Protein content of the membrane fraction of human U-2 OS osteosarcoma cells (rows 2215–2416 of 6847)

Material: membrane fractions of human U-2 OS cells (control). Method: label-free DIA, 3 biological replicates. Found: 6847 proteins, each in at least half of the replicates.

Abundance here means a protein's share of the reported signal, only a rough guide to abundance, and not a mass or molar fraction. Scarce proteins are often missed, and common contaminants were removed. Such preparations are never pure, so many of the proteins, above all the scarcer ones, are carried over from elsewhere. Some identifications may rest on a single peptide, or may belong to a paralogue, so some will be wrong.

GDAP1: 55 ppm, known location: mitochondrion and cytoplasm; SUPV3L1: 55 ppm, known location: nucleus and mitochondrion; FNDC3A: 55 ppm, known location: Golgi; SHCBP1: 55 ppm, known location: midbody and cytoplasm; SMPD4: 55 ppm, known location: endoplasmic reticulum and Golgi; SRSF2: 55 ppm, known location: nucleus and nucleoplasm; MCTS1: 55 ppm, known location: cytoplasm; PPP1R9B: 55 ppm, known location: cytoplasm and cytoskeleton; ATP2B4: 55 ppm, known location: cell membrane and cell projection; HK2: 55 ppm, known location: mitochondrion and cytoplasm; HSD17B7: 55 ppm, known location: endoplasmic reticulum; GOLGB1: 55 ppm, known location: Golgi; APOBEC3C: 55 ppm, known location: nucleus and cytoplasm; SRSF5: 55 ppm, known location: nucleus; PEBP1: 54 ppm, known location: cytoplasm; B4GALT5: 54 ppm, known location: Golgi; EXOSC2: 54 ppm, known location: cytoplasm and nucleus; SDF2: 54 ppm, known location: secreted; ATG9A: 54 ppm, known location: preautophagosomal structure membrane and cytoplasmic vesicle; SRSF10: 54 ppm, known location: nucleus and cytoplasm; DCBLD2: 54 ppm, known location: membrane; DNASE1L1: 54 ppm, known location: endoplasmic reticulum; SLC39A10: 54 ppm, known location: cell membrane and apical cell membrane; SUPT16H: 54 ppm, known location: nucleus and chromosome; AQR: 54 ppm, known location: nucleus and nucleoplasm.
CLTB: 54 ppm, known location: cytoplasmic vesicle membrane and membrane; CMTM3: 54 ppm, known location: membrane; PFDN4: 54 ppm, known location: nucleus and cytoplasm; COQ5: 54 ppm, known location: mitochondrion; DEGS1: 54 ppm, known location: mitochondrion and endoplasmic reticulum; MRPS18A: 54 ppm, known location: mitochondrion; EXOC2: 54 ppm, known location: midbody and midbody ring; EXOC1: 54 ppm, known location: midbody and midbody ring; RRAGC: 54 ppm, known location: cytoplasm and nucleus; SAMM50: 54 ppm, known location: mitochondrion and cytoplasm; SNW1: 54 ppm, known location: nucleus; MLLT11: 54 ppm, known location: nucleus and cytoplasm; SLC25A32: 54 ppm, known location: mitochondrion; PIGO: 54 ppm, known location: endoplasmic reticulum; PCCB: 54 ppm, known location: mitochondrion; TFAM: 54 ppm, known location: mitochondrion; OSBPL5: 54 ppm, known location: endoplasmic reticulum; CDK1: 54 ppm, known location: nucleus and cytoplasm; SHOC2: 54 ppm, known location: cytoplasm and nucleus; NT5C: 53 ppm, known location: cytoplasm; SMAD4: 53 ppm, known location: cytoplasm and nucleus; TAPBP: 53 ppm, known location: endoplasmic reticulum; MMP14: 53 ppm, known location: cell membrane and melanosome; ELOB: 53 ppm, known location: nucleus; FAHD1: 53 ppm, known location: mitochondrion and cytoplasm.
NDUFB5: 53 ppm, known location: mitochondrion; CHORDC1: 53 ppm; NIPSNAP2: 53 ppm, known location: mitochondrion; BAG5: 53 ppm; OGFOD3: 53 ppm, known location: membrane; AFDN: 53 ppm, known location: cell junction and adherens junction; PLPP6: 53 ppm, seen in 2 of 3, known location: endoplasmic reticulum and nucleus; YIPF3: 53 ppm, known location: cell membrane and cytoplasm; PHC2: 53 ppm, known location: nucleus; TRABD: 53 ppm; HMGB1: 53 ppm, known location: nucleus and chromosome; TMEM128: 53 ppm, known location: membrane; RPS27: 53 ppm, known location: cytoplasm and nucleus; ASAH1: 53 ppm, known location: lysosome and secreted; UFSP2: 53 ppm, known location: endoplasmic reticulum and cytoplasm; DNAJC1: 53 ppm, known location: endoplasmic reticulum and nucleus; PTRH1: 53 ppm; DDB1: 53 ppm, known location: cytoplasm and nucleus; FZD2: 53 ppm, known location: membrane and cell membrane; GMPS: 53 ppm, known location: cytoplasm and cytosol; METAP1: 52 ppm, known location: cytoplasm; LRRC4B: 52 ppm, known location: membrane and presynaptic cell membrane; SLC44A1: 52 ppm, known location: cell membrane and mitochondrion; MPZL1: 52 ppm, known location: membrane; HMOX1: 52 ppm, known location: endoplasmic reticulum.
MGAT1: 52 ppm, known location: Golgi and cytoplasm; URB2: 52 ppm, known location: nucleus and nucleolus; TEX264: 52 ppm, known location: endoplasmic reticulum and cytoplasmic vesicle; STXBP2: 52 ppm; ADAM10: 52 ppm, known location: cell membrane and Golgi; LACTB2: 52 ppm, known location: mitochondrion; RBM28: 52 ppm, known location: nucleus and nucleolus; DTYMK: 52 ppm; NIF3L1: 52 ppm, known location: cytoplasm and nucleus; ITGB4: 52 ppm, known location: cell membrane and cell junction; TXNRD2: 52 ppm, known location: mitochondrion; FLII: 52 ppm, known location: nucleus and cytoplasm; TMEM230: 52 ppm, known location: membrane and Golgi; ZWINT: 52 ppm, known location: nucleus and chromosome; PACSIN2: 52 ppm, known location: cytoplasm and cytoskeleton; YTHDF3: 52 ppm, known location: cytoplasm and cytosol; GSTO1: 52 ppm, known location: cytoplasm and cytosol; PRKCA: 52 ppm, known location: cytoplasm and cell membrane; EED: 51 ppm, known location: nucleus and chromosome; PLIN3: 51 ppm, known location: lipid droplet and endosome membrane; ADRM1: 51 ppm, known location: cytoplasm and nucleus; POMC: 51 ppm, seen in 2 of 3, known location: secreted; NAMPT: 51 ppm, known location: nucleus and cytoplasm; NMNAT1: 51 ppm, known location: nucleus; TRIP10: 51 ppm, known location: cytoplasm and cytoskeleton.
ATP6V1D: 51 ppm, known location: membrane and cytoplasmic vesicle; EXOC6B: 51 ppm; DOCK7: 51 ppm, known location: cell projection and axon; GOT1: 51 ppm, known location: cytoplasm; EPB41: 51 ppm, known location: cytoplasm and cytoskeleton; MTAP: 51 ppm, known location: cytoplasm and nucleus; CAB39: 51 ppm, known location: cytoplasm; CPT2: 51 ppm, known location: mitochondrion; CAPN5: 51 ppm; WDR82: 51 ppm, known location: nucleus and chromosome; LAMA5: 51 ppm, known location: secreted and extracellular space; MTA1: 51 ppm, known location: nucleus and cytoplasm; RPP40: 51 ppm, known location: nucleus and nucleolus; DTNB: 51 ppm, known location: cytoplasm and postsynaptic density; DUSP11: 51 ppm, known location: nucleus; EOGT: 51 ppm, known location: endoplasmic reticulum; NPLOC4: 51 ppm, known location: cytoplasm and cytosol; ZFPL1: 51 ppm, known location: Golgi; ALG1: 51 ppm, known location: endoplasmic reticulum; PSMC2: 51 ppm, known location: cytoplasm; POLRMT: 51 ppm, known location: mitochondrion; GUF1: 51 ppm, known location: mitochondrion; MAPK3: 51 ppm, known location: cytoplasm and nucleus; ZNF326: 51 ppm, known location: nucleus; NDUFS4: 51 ppm, known location: mitochondrion.
CBX1: 51 ppm, known location: nucleus; BAD: 50 ppm, known location: mitochondrion and cytoplasm; CSTF1: 50 ppm, known location: nucleus; EFL1: 50 ppm; RETREG2: 50 ppm, known location: endoplasmic reticulum; INTS3: 50 ppm, known location: nucleus and cytoplasm; MTA3: 50 ppm, known location: nucleus and cytoplasm; TOMM5: 50 ppm, known location: mitochondrion; VAC14: 50 ppm, known location: endosome membrane and microsome membrane; MAP4K4: 50 ppm, known location: cytoplasm; KCT2: 50 ppm, known location: membrane; ADNP: 50 ppm, known location: nucleus and chromosome; MT-CO1: 50 ppm, known location: mitochondrion; CLINT1: 50 ppm, known location: cytoplasm and perinuclear region; DPAGT1: 50 ppm, known location: endoplasmic reticulum; MRPS15: 50 ppm, known location: mitochondrion; DNM1: 50 ppm, known location: cell membrane and membrane; DNAJC7: 50 ppm, known location: cytoplasm and nucleus; ARMC1: 50 ppm, known location: cytoplasm and mitochondrion; ALG10: 50 ppm, known location: endoplasmic reticulum; MAPK8: 50 ppm, known location: cytoplasm and nucleus; STK3: 50 ppm, known location: cytoplasm and nucleus; PDLIM2: 50 ppm, known location: cytoplasm and nucleus; GPT2: 50 ppm; DNAJC11: 50 ppm, known location: mitochondrion.
GOLGA3: 50 ppm, known location: cytoplasm and Golgi; IRF2BPL: 50 ppm, known location: nucleus; TMEM44: 50 ppm, seen in 2 of 3, known location: membrane; MAGEA1: 50 ppm, known location: cytoplasm and nucleus; COQ8A: 50 ppm, known location: mitochondrion; NEDD4: 49 ppm, known location: cytoplasm and nucleus; RBFOX2: 49 ppm, known location: nucleus and cytoplasm; KHDRBS3: 49 ppm, known location: nucleus; PARP16: 49 ppm, known location: endoplasmic reticulum; UPF1: 49 ppm, known location: cytoplasm and p-body; DNAJA1: 49 ppm, known location: membrane and cytoplasm; ZDHHC4: 49 ppm, known location: endoplasmic reticulum and Golgi; FAM185A: 49 ppm; AP3D1: 49 ppm, known location: cytoplasm and Golgi; TMED3: 49 ppm, known location: endoplasmic reticulum and Golgi; ANP32A: 49 ppm, known location: nucleus and cytoplasm; SLC43A3: 49 ppm, known location: basolateral cell membrane; CHLSN: 49 ppm, known location: secreted; INTS11: 49 ppm, known location: nucleus and cytoplasm; ACO1: 49 ppm, known location: cytoplasm and cytosol; TMUB2: 49 ppm, known location: membrane; MGRN1: 49 ppm, known location: early endosome and cytoplasm; TRUB2: 49 ppm, known location: mitochondrion; KANK2: 49 ppm, known location: cytoplasm and mitochondrion; CISD1: 49 ppm, known location: mitochondrion.
RAB4A: 49 ppm, known location: membrane and cytoplasm; ALG9: 49 ppm, known location: endoplasmic reticulum; EPHB4: 49 ppm, known location: cell membrane; LMO7: 49 ppm; ACSS3: 49 ppm, known location: mitochondrion; TMEM167B: 49 ppm, known location: Golgi; CTNNAL1: 49 ppm, known location: cytoplasm and cytoskeleton; MFN2: 49 ppm, known location: mitochondrion; DYNC1LI1: 48 ppm, known location: cytoplasm and chromosome; LPCAT4: 48 ppm, known location: endoplasmic reticulum; EXOSC10: 48 ppm, known location: cytoplasm and nucleus; MANBA: 48 ppm, known location: lysosome; ABLIM1: 48 ppm, known location: cytoplasm and cytoskeleton; S100A2: 48 ppm; ATP11A: 48 ppm, known location: cell membrane and early endosome; HCFC1: 48 ppm, known location: cytoplasm and nucleus; ILKAP: 48 ppm, known location: cytoplasm; NDUFAF5: 48 ppm, known location: mitochondrion; NAA15: 48 ppm, known location: cytoplasm and nucleus; VGF: 48 ppm, known location: secreted and cytoplasmic vesicle; FKBP14: 48 ppm, known location: endoplasmic reticulum; PPP5C: 48 ppm, known location: nucleus and cytoplasm; BLVRA: 48 ppm, known location: cytoplasm and cytosol; COPS2: 48 ppm, known location: cytoplasm and nucleus; GPX1: 48 ppm, known location: cytoplasm and mitochondrion.
PCMT1: 48 ppm, known location: cytoplasm and cytosol; PCBP3: 48 ppm, known location: cytoplasm.